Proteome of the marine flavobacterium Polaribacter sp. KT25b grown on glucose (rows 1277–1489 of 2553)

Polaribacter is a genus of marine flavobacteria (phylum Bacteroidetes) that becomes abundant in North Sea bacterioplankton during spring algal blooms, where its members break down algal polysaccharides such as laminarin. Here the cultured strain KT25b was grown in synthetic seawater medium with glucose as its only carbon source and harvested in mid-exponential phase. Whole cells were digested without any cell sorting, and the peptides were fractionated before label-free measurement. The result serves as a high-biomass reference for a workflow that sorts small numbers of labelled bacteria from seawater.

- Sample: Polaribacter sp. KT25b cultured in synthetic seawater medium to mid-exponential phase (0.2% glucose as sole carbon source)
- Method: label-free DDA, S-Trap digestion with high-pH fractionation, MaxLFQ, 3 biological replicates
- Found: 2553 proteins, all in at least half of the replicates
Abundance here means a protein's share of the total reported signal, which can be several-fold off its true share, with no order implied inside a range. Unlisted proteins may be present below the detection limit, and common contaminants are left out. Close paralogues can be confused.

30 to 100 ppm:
symbol	protein_id	protein
aroK	A0A1H1NYH0	Shikimate kinase
atpF	A0A1H1SPS7	ATP synthase subunit b
bshC	A0A1H1PUR0	Putative cysteine ligase BshC
dut	A0A1H1SV16	Deoxyuridine 5'-triphosphate nucleotidohydrolase
engB	A0A1H1RAX5	Probable GTP-binding protein EngB
fucI	A0A1H1KTC9	L-fucose isomerase
hemH	A0A1H1LUP4	Ferrochelatase
hutI	A0A1H1MF97	Imidazolonepropionase
hutU	A0A1H1QYK3	Urocanate hydratase
lipA	A0A1H1M1J3	Lipoyl synthase
lipB	A0A1H1L4Y5	Octanoyltransferase
mfd	A0A1H1RQQ4	Transcription-repair-coupling factor
miaA	A0A1H1NUZ0	tRNA dimethylallyltransferase
mltG	A0A1H1M1C3	Endolytic murein transglycosylase
mraY	A0A1H1RAK1	Phospho-N-acetylmuramoyl-pentapeptide-transferase
murC	A0A1H1RA31	UDP-N-acetylmuramate--L-alanine ligase
murG	A0A1H1R9X1	UDP-N-acetylglucosamine--N-acetylmuramyl-(pentapeptide) pyrophosphoryl-undecaprenol N-acetylglucosamine transferase
mutS	A0A1H1SZR8	DNA mismatch repair protein MutS
nadD	A0A1H1SFR5	Probable nicotinate-nucleotide adenylyltransferase
prfB	A0A1H1MGT9	Peptide chain release factor 2
purE	A0A1H1S3J3	N5-carboxyaminoimidazole ribonucleotide mutase
rimM	A0A1H1L4V5	Ribosome maturation factor RimM
rimO	A0A1H1M7P2	Ribosomal protein S12 methylthiotransferase RimO
rplX	A0A1H1LHN3	50S ribosomal protein L24
rsmA	A0A1H1SZX2	Ribosomal RNA small subunit methyltransferase A
SAMN05216503_0008	A0A1H1KSM1	Arylsulfatase A
SAMN05216503_0059	A0A1H1KTI8	Single-stranded-DNA-specific exonuclease RecJ
SAMN05216503_0063	A0A1H1KTM4	Dipeptide epimerase
SAMN05216503_0085	A0A1H1KU60	Glycerophosphoryl diester phosphodiesterase
SAMN05216503_0107	A0A1H1KW12	Uncharacterized protein
SAMN05216503_0147	A0A1H1KX03	Uncharacterized protein
SAMN05216503_0152	A0A1H1KWC9	Ig-like domain-containing protein
SAMN05216503_0158	A0A1H1KW86	Membrane fusion protein, cobalt-zinc-cadmium efflux system
SAMN05216503_0186	A0A1H1KWL9	TLP18.3, Psb32 and MOLO-1 founding protein of phosphatase
SAMN05216503_0187	A0A1H1KWY8	TPM_phosphatase domain-containing protein
SAMN05216503_0206	A0A1H1KXH7	Cellulose synthase (UDP-forming)
SAMN05216503_0237	A0A1H1KZI6	Uncharacterized conserved protein
SAMN05216503_0238	A0A1H1KZJ3	Type I site-specific deoxyribonuclease
SAMN05216503_0276	A0A1H1KYF8	Protein involved in gliding motility GldB
SAMN05216503_0286	A0A1H1KZA5	Surface antigen
SAMN05216503_0287	A0A1H1L0C6	RNA methyltransferase, TrmH family
SAMN05216503_0297	A0A1H1L0T9	Penicillin-binding protein 2
SAMN05216503_0319	A0A1H1KZI3	Glycine/D-amino acid oxidase
SAMN05216503_0323	A0A1H1KZM3	Peptidoglycan hydrolase
SAMN05216503_0328	A0A1H1L0A7	Two component transcriptional regulator, LytTR family
SAMN05216503_0378	A0A1H1L360	Uncharacterized protein
SAMN05216503_0424	A0A1H1L391	Aspartyl protease
SAMN05216503_0434	A0A1H1L3X0	Uncharacterized protein
SAMN05216503_0453	A0A1H1L6B2	GLPGLI family protein
SAMN05216503_0458	A0A1H1L4M2	FAD/FMN-containing dehydrogenase
SAMN05216503_0468	A0A1H1L5E4	Uncharacterized protein
SAMN05216503_0479	A0A1H1L5W6	Uncharacterized protein
SAMN05216503_0495	A0A1H1L865	Arylsulfatase A
SAMN05216503_0515	A0A1H1L759	Starch-binding associating with outer membrane
SAMN05216503_0573	A0A1H1LA93	tRNA U34 5-methylaminomethyl-2-thiouridine-forming methyltransferase MnmC
SAMN05216503_0578	A0A1H1LCQ6	Kynurenine formamidase
SAMN05216503_0617	A0A1H1LEQ2	Uncharacterized membrane protein YccC
SAMN05216503_0647	A0A1H1LG41	Doubled CXXCH domain-containing protein
SAMN05216503_0707	A0A1H1LKL5	Phospholipid/cholesterol/gamma-HCH transport system ATP-binding protein
SAMN05216503_0733	A0A1H1LM14	Transcriptional regulator, ArsR family
SAMN05216503_0748	A0A1H1LLH4	Uncharacterized conserved protein, DUF1697 family
SAMN05216503_0758	A0A1H1LLK7	Transcriptional regulator, AraC family
SAMN05216503_0761	A0A1H1LLS4	NADH dehydrogenase
SAMN05216503_0785	A0A1H1LN75	Zinc carboxypeptidase
SAMN05216503_0793	A0A1H1LPI0	Superfamily II DNA or RNA helicase
SAMN05216503_0795	A0A1H1LPG1	Sulfate permease, SulP family
SAMN05216503_0807	A0A1H1LPX1	Uncharacterized protein
SAMN05216503_0836	A0A1H1LRP9	ATP-dependent RNA helicase RhlE
SAMN05216503_0897	A0A1H1LXM2	D-alanyl-D-alanine dipeptidase
SAMN05216503_0901	A0A1H1LVT1	DUF4440 domain-containing protein
SAMN05216503_0914	A0A1H1LX59	HTH cro/C1-type domain-containing protein
SAMN05216503_0918	A0A1H1LWW6	Uncharacterized protein
SAMN05216503_0923	A0A1H1LXT2	ATPase family associated with various cellular activities (AAA)
SAMN05216503_0936	A0A1H1LYS8	Uncharacterized protein
SAMN05216503_0956	A0A1H1LZQ2	Riboflavin biosynthesis protein RibD
SAMN05216503_1006	A0A1H1M385	XTP/dITP diphosphohydrolase
SAMN05216503_1032	A0A1H1M563	2-keto-4-pentenoate hydratase/2-oxohepta-3-ene-1,7-dioic acid hydratase (Catechol pathway)
SAMN05216503_1076	A0A1H1M7U8	PRiA4b ORF-3-like protein
SAMN05216503_1116	A0A1H1MDG0	1-acyl-sn-glycerol-3-phosphate acyltransferase
SAMN05216503_1120	A0A1H1MBA5	Uncharacterized protein
SAMN05216503_1128	A0A1H1MCA9	Uncharacterized protein
SAMN05216503_1152	A0A1H1MGM8	NADPH-dependent 2,4-dienoyl-CoA reductase, sulfur reductase
SAMN05216503_1168	A0A1H1MFY9	Putative glutamate--cysteine ligase 2
SAMN05216503_1170	A0A1H1MFZ2	Uncharacterized protein
SAMN05216503_1193	A0A1H1MHH9	Uncharacterized protein
SAMN05216503_1225	A0A1H1ML53	AhpC/TSA family protein
SAMN05216503_1228	A0A1H1MKS4	TonB-linked outer membrane protein, SusC/RagA family
SAMN05216503_1232	A0A1H1MKT1	Glycosyl hydrolases family 2, TIM barrel domain
SAMN05216503_1239	A0A1H1MLC4	Por secretion system C-terminal sorting domain-containing protein
SAMN05216503_1273	A0A1H1MNZ4	Uncharacterized protein
SAMN05216503_1286	A0A1H1MSP3	Uncharacterized protein
SAMN05216503_1346	A0A1H1MVK4	Glutamate or tyrosine decarboxylase
SAMN05216503_1354	A0A1H1MW45	Fur family transcriptional regulator, ferric uptake regulator
SAMN05216503_1370	A0A1H1MXE7	Na+/H+-dicarboxylate symporter
SAMN05216503_1378	A0A1H1MXV2	Putative ABC transport system permease protein
SAMN05216503_1382	A0A1H1MXT8	TIGR02453 family protein
SAMN05216503_1411	A0A1H1N0F5	Exonuclease SbcC
SAMN05216503_1438	A0A1H1N325	Transglutaminase-like enzyme, putative cysteine protease
SAMN05216503_1439	A0A1H1N2M1	Uncharacterized conserved protein, circularly permuted ATPgrasp superfamily
SAMN05216503_1446	A0A1H1N4D3	Biotin-requiring enzyme
SAMN05216503_1452	A0A1H1N477	Methylmalonyl-CoA mutase metallochaperone MeaB
SAMN05216503_1473	A0A1H1N699	Predicted hydrolase of the alpha/beta superfamily
SAMN05216503_1482	A0A1H1N6Q2	Uncharacterized protein
SAMN05216503_1488	A0A1H1N7U0	Aspartyl protease
SAMN05216503_1519	A0A1H1NAE8	Outer membrane receptor proteins, mostly Fe transport
SAMN05216503_1530	A0A1H1NB61	Purine-cytosine permease
SAMN05216503_1541	A0A1H1NCG8	Nitroreductase / dihydropteridine reductase
SAMN05216503_1559	A0A1H1NDW0	Site-specific DNA-methyltransferase (adenine-specific)
SAMN05216503_1580	A0A1H1NG67	Uncharacterized protein
SAMN05216503_1591	A0A1H1NGK6	IPT/TIG domain-containing protein
SAMN05216503_1615	A0A1H1NKY7	Non-specific serine/threonine protein kinase
SAMN05216503_1620	A0A1H1NLD0	DEAD/DEAH box helicase
SAMN05216503_1641	A0A1H1NLG1	Uncharacterized protein
SAMN05216503_1643	A0A1H1NLP5	Uncharacterized protein
SAMN05216503_1657	A0A1H1NMU6	ABC-type nitrate/sulfonate/bicarbonate transport system, substrate-binding protein
SAMN05216503_1673	A0A1H1NP14	SatD family (SatD)
SAMN05216503_1676	A0A1H1NP41	Uncharacterized protein
SAMN05216503_1685	A0A1H1NQ40	Iron complex transport system substrate-binding protein
SAMN05216503_1694	A0A1H1NQX2	ORF6N domain-containing protein
SAMN05216503_1698	A0A1H1NST2	Por secretion system C-terminal sorting domain-containing protein
SAMN05216503_1778	A0A1H1NY15	dTTP/UTP pyrophosphatase
SAMN05216503_1783	A0A1H1NYZ8	Pyrimidine operon attenuation protein / uracil phosphoribosyltransferase
SAMN05216503_1799	A0A1H1P1G8	HD domain-containing protein
SAMN05216503_1814	A0A1H1P0Y3	Two component transcriptional regulator, LytTR family
SAMN05216503_1836	A0A1H1P3L5	Methyltransferase domain-containing protein
SAMN05216503_1846	A0A1H1P3S5	Uncharacterized protein
SAMN05216503_1848	A0A1H1P448	CDP-diacylglycerol---serine O-phosphatidyltransferase
SAMN05216503_1860	A0A1H1P5N3	CxxC motif-containing protein, DUF1111 family
SAMN05216503_1862	A0A1H1P5C0	Vitamin K-dependent gamma-carboxylase
SAMN05216503_1863	A0A1H1P517	Uncharacterized protein
SAMN05216503_1867	A0A1H1P5G7	MFS transporter, ACS family, hexuronate transporter
SAMN05216503_1875	A0A1H1P6Y4	Poly(Beta-D-mannuronate) lyase
SAMN05216503_1882	A0A1H1P7F2	Nitrogen fixation protein FixH
SAMN05216503_1890	A0A1H1P7S7	Coproporphyrinogen-III oxidase
SAMN05216503_1912	A0A1H1PA15	Uncharacterized protein
SAMN05216503_1919	A0A1H1PB29	Alpha-glucosidase/oligosaccharide 4-alpha-D-glucosyltransferase
SAMN05216503_1929	A0A1H1PDA2	Por secretion system C-terminal sorting domain-containing protein
SAMN05216503_1935	A0A1H1PCI4	Type IX secretion system membrane protein, PorP/SprF family
SAMN05216503_1949	A0A1H1PER6	Predicted ATPase
SAMN05216503_2041	A0A1H1PM55	Signal transduction histidine kinase
SAMN05216503_2044	A0A1H1PMD8	Signal transduction histidine kinase
SAMN05216503_2076	A0A1H1PPY1	Uncharacterized protein
SAMN05216503_2105	A0A1H1PTA0	Outer membrane protein, YaiO family
SAMN05216503_2138	A0A1H1PUU7	Capsular exopolysaccharide family
SAMN05216503_2152	A0A1H1PWH3	ABC-2 type transport system permease protein
SAMN05216503_2153	A0A1H1PWX6	ABC-type multidrug transport system, ATPase component
SAMN05216503_2172	A0A1H1PY08	Phosphate starvation-inducible protein PhoH
SAMN05216503_2216	A0A1H1Q231	Type I restriction enzyme, S subunit
SAMN05216503_2221	A0A1H1Q2K6	Superfamily II DNA or RNA helicase
SAMN05216503_2229	A0A1H1Q3A4	DNA sulfur modification protein DndC
SAMN05216503_2247	A0A1H1Q4R3	HD domain-containing protein
SAMN05216503_2261	A0A1H1Q607	Pseudouridine synthase
SAMN05216503_2320	A0A1H1QB28	Voltage-gated potassium channel
SAMN05216503_2369	A0A1H1QFQ5	ABC-2 type transport system ATP-binding protein
SAMN05216503_2377	A0A1H1QGB1	RNA polymerase sigma factor, sigma-70 family
SAMN05216503_2394	A0A1H1QJH7	Uncharacterized protein
SAMN05216503_2398	A0A1H1QIN4	Right handed beta helix region
SAMN05216503_2400	A0A1H1QIJ5	Arylsulfatase A
SAMN05216503_2410	A0A1H1QJP5	TonB-dependent receptor
SAMN05216503_2469	A0A1H1QQ11	TetR_C_23 domain-containing protein
SAMN05216503_2495	A0A1H1QST2	Glycosyltransferase
SAMN05216503_2552	A0A1H1QX91	Uncharacterized protein
SAMN05216503_2556	A0A1H1QXU0	Maltose alpha-D-glucosyltransferase/ alpha-amylase
SAMN05216503_2579	A0A1H1QZH2	Por secretion system C-terminal sorting domain-containing protein
SAMN05216503_2670	A0A1H1R7C3	Peptidyl-prolyl cis-trans isomerase (Rotamase)-cyclophilin family
SAMN05216503_2711	A0A1H1RBX4	AraC-type DNA-binding protein
SAMN05216503_2750	A0A1H1REU8	Protein involved in gliding motility SprA
SAMN05216503_2763	A0A1H1RFX4	Protein SCO1/2
SAMN05216503_2770	A0A1H1RG90	MOSC domain-containing protein YiiM
SAMN05216503_2777	A0A1H1RH95	Transcriptional regulator
SAMN05216503_2781	A0A1H1RHE9	DUF547 domain-containing protein
SAMN05216503_2798	A0A1H1RKZ6	Serine/threonine protein phosphatase 1
SAMN05216503_2800	A0A1H1RJ13	Uncharacterized protein
SAMN05216503_2828	A0A1H1RLI8	PAP2 superfamily protein
SAMN05216503_2860	A0A1H1RP00	Uncharacterized protein
SAMN05216503_2863	A0A1H1RR37	Two component transcriptional regulator, LuxR family
SAMN05216503_2866	A0A1H1RPM2	Uncharacterized protein
SAMN05216503_2873	A0A1H1RQ23	Ferrous iron transport protein B
SAMN05216503_2899	A0A1H1RSI1	Uncharacterized protein
SAMN05216503_2901	A0A1H1RT65	Glycosyltransferase involved in cell wall bisynthesis
SAMN05216503_2904	A0A1H1RT18	Uncharacterized protein
SAMN05216503_2914	A0A1H1RUI3	Carboxyl-terminal processing protease
SAMN05216503_2934	A0A1H1RW24	HlyD family secretion protein
SAMN05216503_2941	A0A1H1RW81	Peroxiredoxin
SAMN05216503_3051	A0A1H1S7W1	Copper chaperone CopZ
SAMN05216503_3068	A0A1H1S7R0	Nucleotide-binding universal stress protein, UspA family
SAMN05216503_3084	A0A1H1S9J8	Molybdenum cofactor guanylyltransferase
SAMN05216503_3099	A0A1H1SAM1	Heavy-metal-associated domain-containing protein
SAMN05216503_3141	A0A1H1SEJ3	4-hydroxyphenylpyruvate dioxygenase
SAMN05216503_3156	A0A1H1SGA5	Murein DD-endopeptidase MepM and murein hydrolase activator NlpD, contain LysM domain
SAMN05216503_3168	A0A1H1SGT4	Glycosyltransferase, catalytic subunit of cellulose synthase and poly-beta-1,6-N-acetylglucosamine synthase
SAMN05216503_3190	A0A1H1SIK1	DNA polymerase-3 subunit delta
SAMN05216503_3204	A0A1H1SJW8	PAS domain S-box-containing protein
SAMN05216503_3217	A0A1H1SL88	Putative endopeptidase
SAMN05216503_3290	A0A1H1SSR6	Uncharacterized protein
SAMN05216503_3292	A0A1H1SSP1	Uncharacterized protein
SAMN05216503_3299	A0A1H1STS3	Membrane fusion protein, multidrug efflux system
SAMN05216503_3314	A0A1H1SUU9	Uncharacterized protein
SAMN05216503_3328	A0A1H1SWF0	ElaA protein
SAMN05216503_3353	A0A1H1SY59	Putative lumazine-binding
SAMN05216503_3356	A0A1H1T055	Predicted O-methyltransferase YrrM
SAMN05216503_3380	A0A1H1T0N0	Riboflavin biosynthesis protein
SAMN05216503_3420	A0A1H1T4G4	ATP-dependent RNA helicase RhlE
SAMN05216503_3455	A0A1H1T868	Muramoyltetrapeptide carboxypeptidase
SAMN05216503_3461	A0A1H1T8F9	Carbonic anhydrase
SAMN05216503_3462	A0A1H1TA07	Sulfate permease, SulP family
SAMN05216503_3492	A0A1H1TB02	6-phosphogluconate dehydrogenase, decarboxylating
SAMN05216503_3498	A0A1H1TBI3	Alginate lyase
sbcD	A0A1H1N0R0	Nuclease SbcCD subunit D
smpB	A0A1H1NXY6	SsrA-binding protein
surE	A0A1H1R7C4	5'-nucleotidase SurE
trmB	A0A1H1SEN3	tRNA (guanine-N(7)-)-methyltransferase
ttcA	A0A1H1N1R4	tRNA-cytidine(32) 2-sulfurtransferase